Proteome of vemurafenib-analogue-resistant versus sensitive human A375 melanoma cells

A375 melanoma cells carry BRAF V600E and depend on MAPK signalling, which BRAF inhibitors such as vemurafenib and its analogue PLX4720 block. A resistant line was derived from the parental A375 cells by prolonged exposure to PLX4720, and both lines were grown in the same medium and profiled by label-free proteomics. Acquired resistance to BRAF inhibition often involves reactivation of MAPK signalling or upregulation of receptor tyrosine kinases.

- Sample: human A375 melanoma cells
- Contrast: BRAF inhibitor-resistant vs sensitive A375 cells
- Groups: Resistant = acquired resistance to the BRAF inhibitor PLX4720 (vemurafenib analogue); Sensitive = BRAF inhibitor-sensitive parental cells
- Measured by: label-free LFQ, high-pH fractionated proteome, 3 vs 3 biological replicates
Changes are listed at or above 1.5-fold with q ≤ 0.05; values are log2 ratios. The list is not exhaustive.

Of 5827 proteins tested, 41 were higher and 53 lower in “Resistant” than in “Sensitive”.

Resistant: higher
- ARHGAP29, Rho GTPase-activating protein 29 [Q52LW3]  +3.9, 3/3 agree
- AJUBA, LIM domain-containing protein ajuba [Q96IF1]  +3.3, 3/3 agree
- HAPLN1, Hyaluronan and proteoglycan link protein 1 [P10915]  +3.3, 3/3 agree
- IMUP, Immortalization up-regulated protein [Q9GZP8]  +3.2, 3/3 agree
- ADD2, Beta-adducin [P35612]  +3.1, 3/3 agree
- SUMO2/SUMO4, Small ubiquitin-related modifier 2 [P61956]  +3.1, 3/3 agree
- TRAF3IP1, TRAF3-interacting protein 1 [Q8TDR0]  +2.9, 3/3 agree
- CEP95, Centrosomal protein of 95 kDa [Q96GE4]  +2.8, 3/3 agree
- GAGE13/GAGE2A/GAGE12J/…, G antigen 13 [Q4V321]  +2.7, 3/3 agree
- PROSER2, Proline and serine-rich protein 2 [Q86WR7]  +2.6, 3/3 agree
- UBL5, Ubiquitin-like protein 5 [Q9BZL1]  +2.5, 3/3 agree
- HMOX1, Heme oxygenase 1 [P09601]  +2.4, 3/3 agree
- JUN, Transcription factor Jun [P05412]  +2.3, 3/3 agree
- SMURF2, E3 ubiquitin-protein ligase SMURF2 [Q9HAU4]  +2.3, 3/3 agree
- RPL31, Large ribosomal subunit protein eL31 [P62899]  +2.1, 3/3 agree
- MYEF2, Myelin expression factor 2 [Q9P2K5]  +2.0, 3/3 agree
- FOSL1, Fos-related antigen 1 [P15407]  +2.0, 3/3 agree
- B2M, Beta-2-microglobulin [P61769]  +1.7, 3/3 agree
- EGFR, Epidermal growth factor receptor [P00533]  +1.6, 3/3 agree
- ASNS, Asparagine synthetase [glutamine-hydrolyzing] [P08243]  +1.4, 3/3 agree
- SLC7A5, Large neutral amino acids transporter small subunit 1 [Q01650]  +1.4, 3/3 agree
- RPL28, Large ribosomal subunit protein eL28 [P46779]  +1.4, 3/3 agree
- CLTB, Clathrin light chain B [P09497]  +1.4, 3/3 agree
- HMGN3, High mobility group nucleosome-binding domain-containing protein 3 [Q15651]  +1.3, 3/3 agree
- LASP1, LIM and SH3 domain protein 1 [Q14847]  +1.3, 3/3 agree
- RANBP1, Ran-specific GTPase-activating protein [P43487]  +1.2, 3/3 agree
- THBS1, Thrombospondin-1 [P07996]  +1.2, 3/3 agree
- PCK2, Phosphoenolpyruvate carboxykinase [GTP], mitochondrial [Q16822]  +1.1, 3/3 agree
- PSAT1, Phosphoserine aminotransferase [Q9Y617]  +1.1, 3/3 agree
- CPPED1, Serine/threonine-protein phosphatase CPPED1 [Q9BRF8]  +1.1, 3/3 agree
- PSPH, Phosphoserine phosphatase [P78330]  +1.1, 3/3 agree
- DMWD, Dystrophia myotonica WD repeat-containing protein [Q09019]  +1.0, 3/3 agree
- COPS3, COP9 signalosome complex subunit 3 [Q9UNS2]  +1.0, 3/3 agree
- YWHAB, 14-3-3 protein beta/alpha [P31946]  +1.0, 3/3 agree
- HSPA1A/HSPA1B, Heat shock 70 kDa protein 1A [P0DMV8]  +1.0, 3/3 agree
- RPL23A, Large ribosomal subunit protein uL23 [P62750]  +0.9, 3/3 agree
- EPHA2, Ephrin type-A receptor 2 [P29317]  +0.8, 3/3 agree
- GARS1, Glycine--tRNA ligase [P41250]  +0.8, 3/3 agree
- TXNL1, Thioredoxin-like protein 1 [O43396]  +0.7, 3/3 agree
- RPS7, Small ribosomal subunit protein eS7 [P62081]  +0.7, 3/3 agree
- VCL, Vinculin [P18206]  +0.7, 3/3 agree

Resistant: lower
- HLA-DRB1, HLA class II histocompatibility antigen, DRB1 beta chain [P01911]  -4.2, 2/2 agree
- PC, Pyruvate carboxylase, mitochondrial [P11498]  -3.8, 2/2 agree
- NES, Nestin [P48681]  -3.8, 3/3 agree
- CNTNAP1, Contactin-associated protein 1 [P78357]  -3.5, 2/2 agree
- FLRT3, Leucine-rich repeat transmembrane protein FLRT3 [Q9NZU0]  -2.9, 3/3 agree
- HLA-DRA, HLA class II histocompatibility antigen, DR alpha chain [P01903]  -2.9, 3/3 agree
- RAI1, Retinoic acid-induced protein 1 [Q7Z5J4]  -2.5, 2/2 agree
- CTHRC1, Collagen triple helix repeat-containing protein 1 [Q96CG8]  -2.2, 3/3 agree
- SLMAP, Sarcolemmal membrane-associated protein [Q14BN4]  -2.2, 2/2 agree
- CSPG4, Chondroitin sulfate proteoglycan 4 [Q6UVK1]  -2.1, 3/3 agree
- ATM, Serine-protein kinase ATM [Q13315]  -1.6, 3/3 agree
- CD74, HLA class II histocompatibility antigen gamma chain [P04233]  -1.5, 3/3 agree
- CISD1, CDGSH iron-sulfur domain-containing protein 1 [Q9NZ45]  -1.3, 3/3 agree
- NAB2, NGFI-A-binding protein 2 [Q15742]  -1.3, 3/3 agree
- TOR1AIP1, Torsin-1A-interacting protein 1 [Q5JTV8]  -1.3, 3/3 agree
- SNTB1, Beta-1-syntrophin [Q13884]  -1.2, 3/3 agree
- TNC, Tenascin [P24821]  -1.2, 3/3 agree
- LMCD1, LIM and cysteine-rich domains protein 1 [Q9NZU5]  -1.1, 3/3 agree
- EEF1A2, Elongation factor 1-alpha 2 [Q05639]  -1.1, 3/3 agree
- CRIP2, Cysteine-rich protein 2 [P52943]  -1.1, 3/3 agree
- SERPINE2, Glia-derived nexin [P07093]  -1.1, 3/3 agree
- ERGIC1, Endoplasmic reticulum-Golgi intermediate compartment protein 1 [Q969X5]  -1.1, 3/3 agree
- MAPKAPK5, MAP kinase-activated protein kinase 5 [Q8IW41]  -1.0, 3/3 agree
- CRYBG1, Beta/gamma crystallin domain-containing protein 1 [Q9Y4K1]  -1.0, 3/3 agree
- DPYD, Dihydropyrimidine dehydrogenase [NADP(+)] [Q12882]  -1.0, 3/3 agree
- GAA, Lysosomal alpha-glucosidase [ENSP00000374665_p.R223H]  -1.0, 3/3 agree
- GNE, Bifunctional UDP-N-acetylglucosamine 2-epimerase/N-acetylmannosamine kinase [Q9Y223]  -0.8, 3/3 agree
- ATP1A1, Sodium/potassium-transporting ATPase subunit alpha-1 [P05023]  -0.8, 3/3 agree
- PRKRA, Interferon-inducible double-stranded RNA-dependent protein kinase activator A [O75569]  -0.8, 3/3 agree
- GALNT2, Polypeptide N-acetylgalactosaminyltransferase 2 [Q10471]  -0.7, 3/3 agree
- ITGAV, Integrin alpha-V [P06756]  -0.7, 3/3 agree
- RDX, Radixin [P35241]  -0.7, 3/3 agree

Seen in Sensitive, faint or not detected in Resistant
- ITGA1, Integrin alpha-1 [P56199]  3/3 replicates
- CLEC16A, Protein CLEC16A [Q2KHT3]  3/3 replicates
- HLA-DPB1, HLA class II histocompatibility antigen, DP beta 1 chain [P04440]  3/3 replicates
- MEOX2, Homeobox protein MOX-2 [P50222]  3/3 replicates
- PTK7, Inactive tyrosine-protein kinase 7 [Q13308]  3/3 replicates
- ERBB3, Receptor tyrosine-protein kinase erbB-3 [P21860]  3/3 replicates
- TRAF1, TNF receptor-associated factor 1 [Q13077]  3/3 replicates
- ZFHX3, Zinc finger homeobox protein 3 [Q15911]  3/3 replicates
- ITGB8, Integrin beta-8 [P26012]  3/3 replicates
- EMILIN1, EMILIN-1 [Q9Y6C2]  3/3 replicates
- SERPINA3, Alpha-1-antichymotrypsin [P01011]  3/3 replicates
- RAB9A, Ras-related protein Rab-9A [P51151]  3/3 replicates
- KAT8, Histone acetyltransferase KAT8 [Q9H7Z6]  3/3 replicates
- SYNJ1, Synaptojanin-1 [O43426]  3/3 replicates
- PEX11B, Peroxisomal membrane protein 11B [O96011]  3/3 replicates
- HSP90AA4P, Putative heat shock protein HSP 90-alpha A4 [Q58FG1]  3/3 replicates
- STRA6, Receptor for retinol uptake STRA6 [Q9BX79]  3/3 replicates
- DNM3, Dynamin-3 [Q9UQ16]  3/3 replicates
- SYTL5, Synaptotagmin-like protein 5 [Q8TDW5]  3/3 replicates
- GBP2, Guanylate-binding protein 2 [P32456]  3/3 replicates
- DEPDC7, DEP domain-containing protein 7 [Q96QD5]  3/3 replicates

Higher in the resistant cells are the AP-1 components JUN and FOSL1 and the receptor EGFR, in line with rewired growth-factor and MAPK signalling, while the intermediate filament nestin, previously linked to BRAF inhibitor response, is much lower. HLA class II proteins (HLA-DRB1, HLA-DRA, CD74) are reduced and HLA-DPB1 was not detected in the resistant cells. Because the resistant line comes from a single long-term selection, some differences may reflect drift of that line rather than resistance itself.